## Cavia porcellus SEC23A Protein transport protein SEC23

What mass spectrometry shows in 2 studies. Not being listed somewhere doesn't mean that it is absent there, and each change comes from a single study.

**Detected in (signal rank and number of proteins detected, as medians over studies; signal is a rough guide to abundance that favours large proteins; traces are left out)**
sclera  rank 170 of 6100 (1 study)
choroid  rank 280 of 6700 (1 study)
retina  rank 420 of 6600 (1 study)
cochlea  rank 450 of 1300 (1 study)